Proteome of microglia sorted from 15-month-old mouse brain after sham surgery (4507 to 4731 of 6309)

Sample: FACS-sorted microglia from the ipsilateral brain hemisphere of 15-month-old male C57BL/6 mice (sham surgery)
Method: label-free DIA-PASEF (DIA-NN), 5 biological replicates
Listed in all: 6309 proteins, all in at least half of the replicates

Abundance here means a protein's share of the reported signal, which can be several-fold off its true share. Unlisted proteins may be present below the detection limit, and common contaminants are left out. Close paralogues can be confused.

4507. Tnip1 TNFAIP3-interacting protein 1 | 21 ppm
4508. Pfkfb3 6-phosphofructo-2-kinase/fructose-2,6-biphosphatase 3 | 21 ppm
4509. Ncdn Neurochondrin | 21 ppm
4510. Cttn Src substrate cortactin | 21 ppm
4511. Acsf3 Malonate--CoA ligase ACSF3, mitochondrial | 21 ppm
4512. Med20 Mediator of RNA polymerase II transcription subunit 20 | 21 ppm
4513. Rai1 Retinoic acid-induced protein 1 | 21 ppm
4514. Glt8d1 Glycosyltransferase 8 domain-containing protein 1 | 21 ppm
4515. Ube2f NEDD8-conjugating enzyme UBE2F | 21 ppm
4516. Stard5 StAR-related lipid transfer protein 5 | 21 ppm
4517. Hmg20b SWI/SNF-related matrix-associated actin-dependent regulator of chromatin subfamily E member 1-related | 21 ppm
4518. Tmem126a Transmembrane protein 126A | 21 ppm
4519. Ttr Transthyretin | 21 ppm
4520. Sema4d Semaphorin-4D | 21 ppm, detected in 4 of 5
4521. Ppl Periplakin | 21 ppm, detected in 4 of 5
4522. Usp47 Ubiquitin carboxyl-terminal hydrolase 47 | 21 ppm
4523. Ppme1 Protein phosphatase methylesterase 1 | 21 ppm
4524. Me3 NADP-dependent malic enzyme, mitochondrial | 20 ppm
4525. Galnt12 Polypeptide N-acetylgalactosaminyltransferase 12 | 20 ppm
4526. Stk38 Serine/threonine-protein kinase 38 | 20 ppm
4527. Ankrd11 Ankyrin repeat domain-containing protein 11 | 20 ppm
4528. Phf23 PHD finger protein 23 | 20 ppm
4529. Tbcel Tubulin-specific chaperone cofactor E-like protein | 20 ppm
4530. Pi4k2a Phosphatidylinositol 4-kinase type 2-alpha | 20 ppm
4531. Usf2 Upstream stimulatory factor 2 | 20 ppm
4532. Lrrc40 Leucine-rich repeat-containing protein 40 | 20 ppm
4533. Sidt2 SID1 transmembrane family member 2 | 20 ppm
4534. Dennd4c DENN domain-containing protein 4C | 20 ppm
4535. Brpf1 Peregrin | 20 ppm
4536. Soat1 Sterol O-acyltransferase 1 | 20 ppm
4537. Pygl Glycogen phosphorylase, liver form | 20 ppm
4538. Rpa2 Replication protein A 32 kDa subunit | 20 ppm
4539. Abca1 Phospholipid-transporting ATPase ABCA1 | 20 ppm
4540. Fn1 Fibronectin | 20 ppm
4541. Def6 Differentially expressed in FDCP 6 | 20 ppm
4542. Casp9 Caspase-9 | 20 ppm
4543. Amacr Alpha-methylacyl-CoA racemase | 20 ppm
4544. Nol10 Nucleolar protein 10 | 20 ppm, detected in 4 of 5
4545. Cyth1 Cytohesin-1 | 20 ppm
4546. Pbx2 Pre-B-cell leukemia transcription factor 2 | 20 ppm
4547. Tmem168 Transmembrane protein 168 | 20 ppm
4548. Itga7 Integrin alpha-7 | 20 ppm
4549. Cbx4 E3 SUMO-protein ligase CBX4 | 20 ppm
4550. Mkrn2 E3 ubiquitin-protein ligase makorin-2 | 20 ppm
4551. Mrpl57 Large ribosomal subunit protein mL63 | 20 ppm
4552. Vgf Neurosecretory protein VGF | 20 ppm
4553. Pelp1 Proline-, glutamic acid- and leucine-rich protein 1 | 20 ppm
4554. Cyp2d22 Cytochrome P450 | 20 ppm
4555. Far1 Fatty acyl-CoA reductase 1 | 20 ppm
4556. Entpd5 Ectonucleoside triphosphate diphosphohydrolase 5 | 20 ppm
4557. Dnmt1 DNA (cytosine-5)-methyltransferase 1 | 20 ppm
4558. Tp53rkb EKC/KEOPS complex subunit Tp53rkb | 20 ppm
4559. Mrpl13 Large ribosomal subunit protein uL13m | 20 ppm
4560. Zbtb14 Zinc finger and BTB domain-containing protein 14 | 20 ppm
4561. Prpf18 Pre-mRNA-splicing factor 18 | 20 ppm
4562. Gde1 Glycerophosphodiester phosphodiesterase 1 | 20 ppm
4563. Nt5dc3 5'-nucleotidase domain-containing protein 3 | 20 ppm
4564. Fam168a Protein FAM168A | 20 ppm
4565. B4galnt1 Beta-1,4 N-acetylgalactosaminyltransferase 1 | 20 ppm
4566. Fam210a Protein FAM210A | 20 ppm
4567. Mrfap1 MORF4 family-associated protein 1 | 20 ppm
4568. Nubp2 Cytosolic Fe-S cluster assembly factor NUBP2 | 20 ppm
4569. Nabp2 SOSS complex subunit B1 | 20 ppm
4570. Vps33b Vacuolar protein sorting-associated protein 33B | 20 ppm
4571. Mnt Max-binding protein MNT | 20 ppm
4572. Hs2st1 Heparan sulfate 2-O-sulfotransferase 1 | 20 ppm
4573. Plcb1 1-phosphatidylinositol 4,5-bisphosphate phosphodiesterase beta-1 | 20 ppm
4574. Cep128 Centrosomal protein of 128 kDa | 20 ppm
4575. Spg11 Spatacsin | 20 ppm
4576. Pdpk1 3-phosphoinositide-dependent protein kinase 1 | 20 ppm
4577. Tmtc3 Protein O-mannosyl-transferase TMTC3 | 20 ppm
4578. Cul4a Cullin-4A | 20 ppm
4579. Cx3cr1 CX3C chemokine receptor 1 | 20 ppm
4580. Fuca2 Plasma alpha-L-fucosidase | 20 ppm
4581. Fndc3b Fibronectin type III domain-containing protein 3B | 20 ppm
4582. Atp2b2 Plasma membrane calcium-transporting ATPase 2 | 20 ppm
4583. Cebpb CCAAT/enhancer-binding protein beta | 20 ppm
4584. Brd1 Bromodomain-containing protein 1 | 20 ppm
4585. Mrpl19 Large ribosomal subunit protein bL19m | 20 ppm
4586. Sp3 Transcription factor Sp3 | 20 ppm
4587. Aimp2 Aminoacyl tRNA synthase complex-interacting multifunctional protein 2 | 20 ppm
4588. Agmo Alkylglycerol monooxygenase | 20 ppm, detected in 4 of 5
4589. Oplah 5-oxoprolinase | 20 ppm
4590. Rab2b Ras-related protein Rab-2B | 20 ppm, detected in 4 of 5
4591. Nes Nestin | 20 ppm
4592. Alg2 Alpha-1,3/1,6-mannosyltransferase ALG2 | 20 ppm
4593. Pcyt2 Ethanolamine-phosphate cytidylyltransferase | 20 ppm
4594. Grn Progranulin | 20 ppm
4595. Casq2 Calsequestrin-2 | 20 ppm, detected in 4 of 5
4596. Rimoc1 RAB7A-interacting MON1-CCZ1 complex subunit 1 | 20 ppm
4597. Tasor Protein TASOR | 20 ppm
4598. Tmem179b Transmembrane protein 179B | 20 ppm
4599. Mtus1 Microtubule-associated tumor suppressor 1 homolog | 20 ppm
4600. Ing4 Inhibitor of growth protein 4 | 20 ppm
4601. Ski Ski oncogene | 20 ppm
4602. Wdr75 WD repeat-containing protein 75 | 20 ppm
4603. Pdcd11 Protein RRP5 homolog | 20 ppm
4604. Prr14 Proline-rich protein 14 | 20 ppm
4605. Mrc1 Macrophage mannose receptor 1 | 20 ppm
4606. L3mbtl3 Lethal(3)malignant brain tumor-like protein 3 | 20 ppm
4607. Asap1 Arf-GAP with SH3 domain, ANK repeat and PH domain-containing protein 1 | 20 ppm
4608. Wdr3 WD repeat-containing protein 3 | 20 ppm
4609. Tmod2 Tropomodulin-2 | 20 ppm
4610. Crym Ketimine reductase mu-crystallin | 20 ppm
4611. Parvb Beta-parvin | 20 ppm
4612. Chkb Choline/ethanolamine kinase | 20 ppm
4613. Tbpl1 TATA box-binding protein-like 1 | 20 ppm, detected in 4 of 5
4614. Med23 Mediator of RNA polymerase II transcription subunit 23 | 20 ppm
4615. Tpk1 Thiamine pyrophosphokinase 1 | 19 ppm
4616. Sorl1 Sortilin-related receptor | 19 ppm
4617. Naa35 N-alpha-acetyltransferase 35, NatC auxiliary subunit | 19 ppm
4618. Fam20b Glycosaminoglycan xylosylkinase | 19 ppm
4619. Bckdhb 2-oxoisovalerate dehydrogenase subunit beta, mitochondrial | 19 ppm
4620. Prrt2 Proline-rich transmembrane protein 2 | 19 ppm
4621. Poglut2 Protein O-glucosyltransferase 2 | 19 ppm
4622. Ipo13 Importin-13 | 19 ppm
4623. Sars2 Serine--tRNA ligase, mitochondrial | 19 ppm
4624. Znf451 E3 SUMO-protein ligase ZNF451 | 19 ppm
4625. Llgl1 Lethal(2) giant larvae protein homolog 1 | 19 ppm
4626. Lsg1 Large subunit GTPase 1 homolog | 19 ppm
4627. Fryl FRY like transcription coactivator | 19 ppm
4628. Cdc123 Translation initiation factor eIF2 assembly protein | 19 ppm
4629. Q3TTL0 Uncharacterized protein C3orf38 homolog | 19 ppm
4630. Tlk2 Serine/threonine-protein kinase tousled-like 2 | 19 ppm
4631. Rrs1 Ribosome biogenesis regulatory protein homolog | 19 ppm
4632. Myo1e Unconventional myosin-Ie | 19 ppm
4633. Cc2d1a Coiled-coil and C2 domain-containing protein 1A | 19 ppm
4634. Rtn4ip1 NAD(P)H oxidoreductase RTN4IP1, mitochondrial | 19 ppm
4635. Spen Msx2-interacting protein | 19 ppm
4636. Zgpat Zinc finger CCCH-type with G patch domain-containing protein | 19 ppm
4637. Coa7 Cytochrome c oxidase assembly factor 7 | 19 ppm
4638. Trim34a E3 ubiquitin-protein ligase TRIM34A | 19 ppm
4639. Maea E3 ubiquitin-protein transferase MAEA | 19 ppm
4640. Shmt1 Serine hydroxymethyltransferase, cytosolic | 19 ppm
4641. Acta1 Actin, alpha skeletal muscle | 19 ppm, detected in 4 of 5
4642. Atl2 Atlastin-2 | 19 ppm
4643. Med6 Mediator of RNA polymerase II transcription subunit 6 | 19 ppm
4644. Ankrd26 Ankyrin repeat domain-containing protein 26 | 19 ppm, detected in 4 of 5
4645. N4bp2l1 NEDD4-binding protein 2-like 1 | 19 ppm
4646. Sirt7 NAD-dependent protein deacetylase sirtuin-7 | 19 ppm
4647. Stard3 StAR-related lipid transfer protein 3 | 19 ppm
4648. Gstt3 Glutathione S-transferase theta-3 | 19 ppm
4649. Nifk MKI67 FHA domain-interacting nucleolar phosphoprotein | 19 ppm
4650. Cd84 SLAM family member 5 | 19 ppm
4651. Cluh Clustered mitochondria protein homolog | 19 ppm
4652. Cd22 B-cell receptor CD22 | 19 ppm
4653. Parp2 Poly [ADP-ribose] polymerase 2 | 19 ppm
4654. Ctps1 CTP synthase 1 | 19 ppm
4655. Ahcyl2 Putative adenosylhomocysteinase 3 | 19 ppm
4656. Vrk3 Serine/threonine-protein kinase VRK3 | 19 ppm
4657. Naprt Nicotinate phosphoribosyltransferase | 19 ppm
4658. Qtrt1 Queuine tRNA-ribosyltransferase catalytic subunit 1 | 19 ppm
4659. Znf346 Zinc finger protein 346 | 19 ppm, detected in 4 of 5
4660. Nudt13 NAD(P)H pyrophosphatase NUDT13, mitochondrial | 19 ppm
4661. Kat8 Histone acetyltransferase KAT8 | 19 ppm
4662. Dimt1 Dimethyladenosine transferase | 19 ppm
4663. Heatr5b HEAT repeat-containing protein 5B | 19 ppm
4664. Pikfyve 1-phosphatidylinositol 3-phosphate 5-kinase | 19 ppm
4665. Mpdu1 Mannose-P-dolichol utilization defect 1 protein | 19 ppm
4666. Taf11 Transcription initiation factor TFIID subunit 11 | 19 ppm
4667. Llph Protein LLP homolog | 19 ppm
4668. Slc25a23 Mitochondrial adenyl nucleotide antiporter SLC25A23 | 19 ppm, detected in 4 of 5
4669. Mrps30 Large ribosomal subunit protein mL65 | 19 ppm
4670. Mrps2 Small ribosomal subunit protein uS2m | 19 ppm
4671. Ehmt2 Histone-lysine N-methyltransferase EHMT2 | 19 ppm
4672. Tsc2 Tuberin | 19 ppm
4673. Nuak1 NUAK family SNF1-like kinase 1 | 19 ppm
4674. Cntrob Centrobin | 19 ppm, detected in 4 of 5
4675. Tab2 TGF-beta-activated kinase 1 and MAP3K7-binding protein 2 | 19 ppm
4676. Ercc1 DNA excision repair protein ERCC-1 | 19 ppm
4677. Ppwd1 Peptidylprolyl isomerase domain and WD repeat-containing protein 1 | 19 ppm
4678. Rbp1 Retinol-binding protein 1 | 19 ppm
4679. Scn2b Sodium channel regulatory subunit beta-2 | 19 ppm
4680. Ddx18 ATP-dependent RNA helicase DDX18 | 19 ppm
4681. Yipf3 Protein YIPF3 | 19 ppm
4682. Csnk1a1 Casein kinase I isoform alpha | 19 ppm
4683. Lrch3 DISP complex protein LRCH3 | 19 ppm
4684. Rab4a Ras-related protein Rab-4A | 19 ppm
4685. Tars3 Threonine--tRNA ligase 2, cytoplasmic | 19 ppm, detected in 3 of 5
4686. Med17 Mediator of RNA polymerase II transcription subunit 17 | 19 ppm
4687. Ocln Occludin | 19 ppm
4688. B3galnt1 UDP-GalNAc:beta-1,3-N-acetylgalactosaminyltransferase 1 | 19 ppm
4689. Pcp4l1 Purkinje cell protein 4-like protein 1 | 19 ppm
4690. Hmbs Porphobilinogen deaminase | 19 ppm
4691. Idua Alpha-L-iduronidase | 19 ppm
4692. Prr12 Proline-rich protein 12 | 19 ppm
4693. Dxo Decapping and exoribonuclease protein | 19 ppm
4694. Ciao2a Cytosolic iron-sulfur assembly component 2A | 19 ppm
4695. Ehbp1l1 EH domain-binding protein 1-like protein 1 | 19 ppm
4696. Casc3 Protein CASC3 | 19 ppm
4697. Aldh1b1 Aldehyde dehydrogenase X, mitochondrial | 19 ppm
4698. Mtif3 Translation initiation factor IF-3, mitochondrial | 19 ppm, detected in 4 of 5
4699. Lyrm2 LYR motif-containing protein 2 | 19 ppm
4700. Wdr43 WD repeat-containing protein 43 | 19 ppm
4701. Hspa12a Heat shock 70 kDa protein 12A | 19 ppm
4702. Tapt1 Transmembrane anterior posterior transformation protein 1 | 19 ppm
4703. Stard9 StAR-related lipid transfer protein 9 | 19 ppm
4704. Sco1 Protein SCO1 homolog, mitochondrial | 19 ppm
4705. Ankzf1 tRNA endonuclease ANKZF1 | 19 ppm
4706. Edem3 ER degradation-enhancing alpha-mannosidase-like protein 3 | 19 ppm
4707. Orc2 Origin recognition complex subunit 2 | 19 ppm
4708. Dhfr Dihydrofolate reductase | 19 ppm
4709. Itgax Integrin alpha-X | 19 ppm
4710. Rbl2 Retinoblastoma-like protein 2 | 19 ppm
4711. Rfc5 Replication factor C subunit 5 | 19 ppm
4712. D3Ertd751e UPF0462 protein C4orf33 homolog | 19 ppm
4713. Noc2l Nucleolar complex protein 2 homolog | 19 ppm
4714. Gemin6 Gem-associated protein 6 | 19 ppm
4715. Utrn Utrophin | 19 ppm
4716. Clp1 Polyribonucleotide 5'-hydroxyl-kinase Clp1 | 19 ppm
4717. Rel Proto-oncogene c-Rel | 19 ppm
4718. Dennd4b DENN domain-containing protein 4B | 19 ppm, detected in 3 of 5
4719. Eif2b5 Translation initiation factor eIF2B subunit epsilon | 19 ppm
4720. Rpl7l1 Large ribosomal subunit protein uL30-like 1 | 19 ppm
4721. Ddc Aromatic-L-amino-acid decarboxylase | 19 ppm
4722. Med25 Mediator of RNA polymerase II transcription subunit 25 | 19 ppm
4723. Camkk2 Calcium/calmodulin-dependent protein kinase kinase 2 | 19 ppm
4724. Mga MAX gene-associated protein | 19 ppm
4725. Aggf1 Angiogenic factor with G patch and FHA domains 1 | 19 ppm
4726. Mad2l1bp MAD2L1-binding protein | 19 ppm
4727. Pnpt1 Polyribonucleotide nucleotidyltransferase 1, mitochondrial | 19 ppm
4728. Trim27 Zinc finger protein RFP | 19 ppm
4729. Nek6 Serine/threonine-protein kinase Nek6 | 19 ppm
4730. Prmt6 Protein arginine N-methyltransferase 6 | 19 ppm
4731. Smg9 Nonsense-mediated mRNA decay factor SMG9 | 19 ppm